Title: Homo sapiens EVPL (Envoplakin) [Q92817] (entries 1 to 177 of 354)

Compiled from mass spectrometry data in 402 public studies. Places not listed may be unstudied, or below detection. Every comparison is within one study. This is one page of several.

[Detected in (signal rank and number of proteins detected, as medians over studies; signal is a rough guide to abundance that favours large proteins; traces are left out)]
cervix: #13 of 460 (1 study)
ABC-1 cells: #58 of 3300 (1 study)
HaCaT cells (Homo sapiens with Human alphaherpesvirus 1): #94 of 5800 (1 study)
esophagus: #66 of 2800 (6 studies, 12 to 480)
uterine fluid: #63 of 2400 (1 study)
bronchial epithelial cells (Homo sapiens with Severe acute respiratory syndrome-related coronavirus): #98 of 5400 (1 study)
esophageal epithelium: #75 of 2500 (1 study)
bronchial epithelial cells (Homo sapiens with Severe acute respiratory syndrome coronavirus 2): #110 of 5400 (1 study)
MCF7 and T47D cells: #130 of 7400 (1 study)
epidermis: #64 of 1400 (4 studies, 18 to 200)
urothelial cells (Homo sapiens with BK polyomavirus): #160 of 7500 (1 study)
luminal progenitor cells: #150 of 5800 (1 study)
BT-20 cells: #180 of 8100 (1 study)
urothelial cells: #180 of 7500 (1 study)
amnion: #120 of 2100 (1 study)
RERF-LC-KJ cells: #150 of 3300 (1 study)
epithelium overlying fibroblastic foci: #140 of 2500 (1 study)
skin organoid epidermis: #240 of 7100 (1 study)
N/TERT-1 keratinocytes: #250 of 6900 (1 study)
SNU-C5 cells (Homo sapiens with Escherichia coli): #300 of 9100 (1 study)
SNU-C5 cells: #290 of 8000 (1 study)
SU.86.86 cells: #340 of 7900 (1 study)
saliva: #110 of 620 (6 studies, 62 to 310)
ocular surface: #180 of 1600 (1 study)
pancreatic cancer cell lines: #300 of 3500 (1 study)
skin: #230 of 1900 (14 studies, middle half 160 to 560)
small airway: #270 of 2600 (1 study)
honeycomb cyst airway: #320 of 3500 (1 study)
outer foreskin: #130 of 600 (1 study)
NCI-H1568 cells: #460 of 7200 (1 study)
inner foreskin: #130 of 580 (1 study)
alveoli: #200 of 1400 (1 study)
epidermis of skin equivalent: #340 of 3700 (1 study)
cervical squamous cell carcinoma cells: #480 of 6300 (1 study)
vagina (microbial community with Homo sapiens): #140 of 520 (1 study)
pancreatic duct-like organoids: #410 of 4200 (1 study)
gingiva: #240 of 1400 (1 study)
metastatic tumor: #290 of 2100 (1 study)
Panc 10.05 cells: #480 of 5500 (1 study)
gingival crevicular fluid (Homo sapiens with microbial community): #340 of 2500 (1 study)
urine: #320 of 2100 (4 studies, 66 to 410)
low-grade serous ovarian carcinoma cell lines: #550 of 5500 (1 study)
tumor: #640 of 6200 (1 study)
oral squamous cell carcinoma: #550 of 4600 (1 study)
stratum corneum: #520 of 3500 (1 study)
sputum: #410 of 2200 (2 studies, 160 to 660)
SW1990 cells: #740 of 7000 (1 study)
bronchial epithelial cells: #530 of 3600 (2 studies, 110 to 960)
LS1034 cells: #790 of 7900 (1 study)
HPAC cells: #600 of 4300 (2 studies, 370 to 840)
kidney tubulointerstitium: #840 of 6800 (1 study)
craniopharyngioma: #640 of 3600 (1 study)
nasal epithelium ALI culture (Homo sapiens with Severe acute respiratory syndrome coronavirus 2): #700 of 4300 (1 study)
nasal epithelium ALI culture: #700 of 4300 (1 study)
alveolar type 2 epithelial cells: #570 of 2600 (1 study)
renal proximal tubular epithelial cells: #990 of 7500 (1 study)
H441 cells: #990 of 7600 (3 studies, 320 to 1500)
thyroid: #510 of 1900 (1 study)
HaCaT cells: #750 of 3900 (7 studies, 96 to 1800)
renal proximal tubular epithelial cells (Homo sapiens with BK polyomavirus): #1100 of 7500 (1 study)
lung alveoli: #530 of 1700 (1 study)
TT cells: #1200 of 8100 (1 study)
tear fluid and conjunctival cells: #440 of 1100 (1 study)
lung: #790 of 3200 (10 studies, middle half 550 to 1100)
kidney cortex: #1100 of 6200 (1 study)
tonsil: #990 of 5000 (1 study)
cardiac organoids: #1200 of 6600 (1 study)
head and neck squamous cell carcinoma tumor: #1400 of 9200 (1 study)
OE33 cells: #980 of 4600 (2 studies, 680 to 1300)
epidermal keratinocytes: #850 of 3400 (2 studies, 170 to 1500)
cultured breast cell line: #1200 of 6900 (1 study)
T47D cells: #1100 of 5700 (4 studies, 320 to 2100)
skin dermal-epidermal junction: #450 of 920 (1 study)
tear fluid: #820 of 3000 (5 studies, 420 to 1300)
CHME3 cells: #930 of 3800 (1 study)
cancer cell lines: #1200 of 6600 (1 study)
ovarian carcinoma: #1000 of 4400 (1 study)
Calu-3 cells: #1300 of 7400 (2 studies, 840 to 1800)
HBEC3-KT cells: #1100 of 4600 (1 study)
saliva (microbial community with Homo sapiens): #570 of 1200 (2 studies, 230 to 910)
HPAF-II cells: #990 of 3800 (2 studies, 840 to 1100)
Calu-3 cells (Homo sapiens with Severe acute respiratory syndrome coronavirus 2): #1400 of 7400 (4 studies, 190 to 2600)
skin mast cells: #910 of 2900 (1 study)
adipose tissue mast cells: #930 of 3000 (1 study)
enteroids: #1400 of 6300 (1 study)
mammary xenograft tumor (Homo sapiens with Mus musculus): #1600 of 8100 (1 study)
lung airway cells: #680 of 1500 (1 study)
kidney tubular epithelial cells: #1700 of 9200 (1 study)
amniotic fluid cells: #750 of 1800 (3 studies, 570 to 810)
CFPAC-1 cells: #860 of 2300 (1 study)
EBC-1 cells: #1300 of 5000 (2 studies, 810 to 1800)
exocrine pancreas parenchyma: #910 of 2500 (1 study)
mammary epithelial and breast cancer cell lines: #1200 of 4300 (1 study)
RT-112 cells: #980 of 2600 (2 studies, 240 to 1700)
colon goblet cells: #1600 of 6800 (1 study)
colon organoids: #1100 of 3300 (3 studies, 870 to 1700)
pancreas: #1600 of 6300 (2 studies, 710 to 2400)
transplanted colon organoids: #1400 of 4700 (1 study)
Caco-2 cells (Homo sapiens with Severe acute respiratory syndrome coronavirus 2): #1600 of 6300 (2 studies, 1000 to 2200)
patient-derived tumoroids: #1700 of 6600 (1 study)
Capan-2 cells: #1300 of 3700 (2 studies, 1200 to 1300)
OECM-1 cells: #1700 of 6700 (1 study)
PL45 cells: #1000 of 2500 (1 study)
intestinal epithelial cell monolayers: #1600 of 5500 (1 study)
anterior lens capsule: #1600 of 5500 (1 study)
kidney tubules: #1500 of 5000 (1 study)
adrenal gland: #1800 of 6300 (1 study)
oral squamous cell carcinoma tissue: #940 of 1700 (1 study)
melanoma: #1800 of 6100 (2 studies, 330 to 3200)
MCF-7 cells: #1800 of 5900 (23 studies, middle half 1200 to 2500)
gastric cancer cell lines: #2000 of 7500 (1 study)
H1975 cells: #1300 of 3000 (1 study)
Caco-2 cells: #2000 of 7100 (2 studies, 1900 to 2100)
SK-BR-3 cells: #1800 of 5700 (2 studies, 1500 to 2100)
KYSE-270 cells: #2200 of 8300 (1 study)
granulosa cells: #1800 of 5200 (2 studies, 1700 to 1800)
H292 cells: #1000 of 1700 (1 study)
urinary bladder: #1400 of 3100 (2 studies, 340 to 2400)
BT-549 cells: #1900 of 5900 (2 studies, 1800 to 2100)
thyroid gland: #1600 of 4100 (2 studies, 1000 to 2200)
SCaBER cells: #1900 of 5400 (1 study)
EGI-1 cells: #1900 of 5800 (1 study)
MDA-MB-231 cells: #2000 of 6200 (10 studies, middle half 1200 to 3100)
prostate: #1600 of 3800 (2 studies, 170 to 3000)
MCF10A cells: #2100 of 6300 (7 studies, 600 to 3200)
intermediate monocytes: #1700 of 4100 (1 study)
LS180 cells: #2800 of 11000 (1 study)
A431 cells: #2400 of 7900 (3 studies, 1800 to 3500)
NIH:OVCAR-3 cells: #1900 of 4900 (1 study)
lung tumor: #1900 of 4700 (5 studies, 570 to 2400)
pancreatic stroma: #1200 of 2000 (1 study)
dental plaque (microbial community with Homo sapiens): #1400 of 2500 (1 study)
placenta barrier model: #2300 of 7000 (1 study)
pancreatic tumor: #2500 of 8200 (2 studies, 1600 to 3500)
HCT116 cells: #2200 of 6000 (23 studies, middle half 1500 to 2700)
colorectal cancer organoids: #2200 of 6300 (2 studies, 620 to 3900)
tumor interstitial fluid: #1300 of 2200 (1 study)
NCI-H292 cells: #2200 of 6000 (1 study)
blastocyst: #2200 of 5800 (1 study)
colon cancer cells: #2300 of 6100 (1 study)
metastatic pancreatic ductal adenocarcinoma tumor: #2500 of 7000 (1 study)
PSN1 cells: #2800 of 8900 (1 study)
VM-Cub-1 cells: #1400 of 2400 (1 study)
MFM223 and MDA-MB-231 cells: #2500 of 6900 (1 study)
OVCAR-3 cells: #2800 of 8700 (2 studies, 2200 to 3300)
ovarian tumor: #2600 of 7300 (3 studies, 2000 to 3300)
thrombus: #1400 of 2300 (1 study)
PEO1 cells: #2400 of 6300 (1 study)
Panc-1 cells: #2500 of 6600 (5 studies, 1100 to 4100)
DLD-1 cells: #2000 of 4200 (8 studies, middle half 1800 to 2300)
choroid plexus organoids: #2400 of 6300 (1 study)
BT-474 cells: #2400 of 5800 (4 studies, 1200 to 3100)
SW620 cells: #2600 of 7300 (2 studies, 2600 to 2700)
BxPC-3 cells: #1800 of 3300 (3 studies, 1400 to 1800)
NUGC-4 cells: #1500 of 2300 (1 study)
SW480 cells: #2700 of 7400 (6 studies, 1600 to 4600)
lung adenocarcinoma cells: #2600 of 7100 (2 studies, 1100 to 4200)
kidney: #2000 of 3900 (3 studies, 1400 to 3200)
AGS cells: #2300 of 5300 (3 studies, 1700 to 2700)
A549 cells (Homo sapiens with Influenza A virus): #3000 of 8800 (2 studies, 1900 to 4100)
keratinocytes: #2100 of 4400 (2 studies, 1900 to 2400)
PC-3 cells: #2700 of 6900 (7 studies, 160 to 4800)
3D bone model: #1900 of 3300 (1 study)
pancreatic cancer cells: #2600 of 6300 (1 study)
cultured cancer cells: #3000 of 8300 (1 study)
heart: #2100 of 4200 (1 study)
colorectal tumor: #2900 of 8000 (2 studies, 2200 to 3700)
22Rv1 cells: #2400 of 5100 (2 studies, 2000 to 2700)
prostate cancer organoids: #2800 of 7100 (1 study)
bronchoalveolar lavage fluid: #2200 of 4600 (1 study)
LM2 cells: #2900 of 7400 (1 study)
breast tumor: #2300 of 4600 (5 studies, 240 to 3600)
KM12L4a cells: #2600 of 5600 (1 study)
pericytes (Homo sapiens with Severe acute respiratory syndrome coronavirus 2): #2800 of 6500 (1 study)
pancreatic islets: #2400 of 4700 (1 study)
intestinal organoid monolayers (Homo sapiens with microbial community): #2800 of 6300 (1 study)
SCC61 cells: #2000 of 3300 (1 study)